# Phage shock protein A (pspA), Escherichia coli

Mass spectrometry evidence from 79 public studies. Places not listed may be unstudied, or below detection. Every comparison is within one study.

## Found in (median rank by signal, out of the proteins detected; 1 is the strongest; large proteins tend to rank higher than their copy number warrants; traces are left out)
- cultured cells (Escherichia coli with Escherichia phage hildybeyeler); no. 210 of 2400 (1 study)
- cultured cells (Escherichia coli with Piromyces finnis); no. 340 of 1600 (1 study)
- cultured cells (Escherichia coli with Escherichia virus T7); no. 470 of 2700 (1 study)
- cultured cells (Escherichia coli with Eggerthella lenta); no. 440 of 1300 (1 study)
- cultured cells; no. 530 of 1600 (66 studies, middle half 410 to 650)
- biofilm; no. 620 of 2100 (2 studies, 590 to 650)
- adhered cells; no. 540 of 1000 (1 study)
- SNU-C5 cells (Homo sapiens with Escherichia coli); no. 5600 of 9100 (1 study)

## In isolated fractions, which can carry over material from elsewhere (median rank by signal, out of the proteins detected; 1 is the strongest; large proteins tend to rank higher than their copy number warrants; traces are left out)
- cultured cells, membrane vesicles, gradient fraction 2; no. 34 of 760 (1 study)
- cultured cells, 50S ribosomal subunits; no. 58 of 560 (1 study)
- cultured cells, membrane vesicles, gradient fraction 3; no. 130 of 1600 (1 study)
- cultured cells, soluble fraction; no. 220 of 2100 (1 study)
- cultured cells, soluble high molecular weight fraction; no. 320 of 1800 (1 study)
- cultured cells, insoluble fraction; no. 400 of 2100 (1 study)
- cultured cells, membrane vesicles, gradient fraction 4; no. 400 of 2000 (1 study)
- cultured cells, membranes; no. 430 of 2000 (1 study)
- cultured cells, membrane vesicles, gradient fraction 11; no. 500 of 1900 (1 study)
- cultured cells, protein aggregates; no. 680 of 2400 (1 study)

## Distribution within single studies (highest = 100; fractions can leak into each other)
- fractions of cultured cells: membrane vesicles, gradient fraction 2 100, membrane vesicles, gradient fraction 3 53, membrane vesicles, gradient fraction 4 23, membranes 18, down to membrane vesicles, gradient fraction 8 4

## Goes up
- editing-deficient IleRS vs wild-type IleRS, both with clpB deletion and no added amino acid — Escherichia coli K-12 cells — 1.6× (n=4)
- editing-deficient IleRS vs wild-type IleRS, both with clpB deletion and valine added — Escherichia coli K-12 cells — 2.3× (n=4)
- editing-deficient IleRS vs wild-type IleRS, both with clpB deletion and norvaline added — Escherichia coli K-12 cells — 1.8× (n=4)
- valine added vs no addition, editing-deficient IleRS — Escherichia coli K-12 cells — 1.6× (n=4)
- periplasmic hGH production (DsbA signal peptide) vs empty vector — Escherichia coli W3110 Δrha cells carrying a rhamnose-inducible expression vector, grown in LB — 570× (n=3)
- periplasmic hGH production (Hbp signal peptide) vs empty vector — Escherichia coli W3110 Δrha cells carrying a rhamnose-inducible expression vector, grown in LB — 150× (n=3)
- periplasmic hGH production (OmpA signal peptide) vs empty vector — Escherichia coli W3110 Δrha cells carrying a rhamnose-inducible expression vector, grown in LB — 410× (n=3)
- periplasmic hGH production (PhoA signal peptide) vs empty vector — Escherichia coli W3110 Δrha cells carrying a rhamnose-inducible expression vector, grown in LB — 7.5× (n=3)
- human serum vs RPMI medium, 2 h — Escherichia coli clinical strain B36 cells — 2× (n=6)
- human serum vs RPMI medium, 2 h — Escherichia coli clinical strain MS14384 cells — 1.7× (n=6)
- human serum vs RPMI medium, 2 h — Escherichia coli clinical strain MS14387 cells — 2× (n=6)
- miaA deletion vs wild type — extraintestinal pathogenic Escherichia coli strain UTI89 grown in LB to mid-log phase — 1.6× (n=3)
- hfq deletion vs wild type — Escherichia coli K-12 MG1655 cells grown in Gutnick minimal medium and nitrogen-starved for 24 h — 1.6× (n=3)
- nitroxoline-resistant mutant M7 vs wild type — Escherichia coli ATCC 25922 grown to early stationary phase in Mueller-Hinton broth — 2.3× (n=4)
- cystobactamid-resistant mutant vs wild type — Escherichia coli clinical isolate 1 cultured to early stationary phase — 2.8× (n=4)
- cystobactamid-resistant mutant vs wild type — Escherichia coli clinical isolate 2 cultured to early stationary phase — 1.6× (n=4)
- mnmA deletion vs wild type — Escherichia coli BW25113 cells grown anaerobically in LB with nitrate — 2.4× (n=3)
- K4M-derived strains (cnFDH) vs K4e parent (psFDH), during mevalonate production — formatotrophic engineered Escherichia coli strains carrying a mevalonate pathway plasmid, grown on formate and glucose — 2.6× (n=4)
- K4M* strain vs K4e parental strain, during mevalonate production — engineered formatotrophic Escherichia coli K4 strains carrying the mevalonate pathway plasmid — 2× (n=4)
- evolved K4Me1 vs K4e parental strain, during mevalonate production — engineered formatotrophic Escherichia coli K4 strains carrying the mevalonate pathway plasmid — 2.4× (n=4)
- evolved K4Me2 vs K4e parental strain, during mevalonate production — engineered formatotrophic Escherichia coli K4 strains carrying the mevalonate pathway plasmid — 3.7× (n=4)
- Resc4 expression vs natural metC expression — soluble fraction of E. coli delta metC cells grown in minimal medium to stationary phase — 8.5× (n=3)
- tsp deletion vs wild type — Escherichia coli K-12 MG1655 cells in late stationary phase LB culture — 1.9× (n=3)

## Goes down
- nanopillar surface NW-850-5 vs smooth titanium control surface — Escherichia coli K12 cells recovered from titanium discs after 24 h — 1.6× (n=3)
- aerobic vs anaerobic growth, wild type — uropathogenic Escherichia coli CFT073 cells grown in MOPS glucose minimal medium — 1.8× (n=3)
- aerobic vs anaerobic growth, wild type — Escherichia coli K-12 MG1655 cells grown in MOPS glucose minimal medium — 1.7× (n=3)
- 90 min outgrowth vs stationary phase (0 min) — Escherichia coli K-12 cells growing in LB — 2.4× (n=2)

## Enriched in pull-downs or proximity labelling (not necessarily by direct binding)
- PL6 probe enrichment vs DMSO — probe-labelled proteins enriched from live Escherichia coli K12 ΔpdxJ cells — 2.1× (n=3)
- DXPS-ABP 1 adduct pull-down vs biotin control — pull-downs from Escherichia coli MG1655 lysate with immobilized DXPS-ABP 1 adducts — 3.3× (n=3, technical repeats)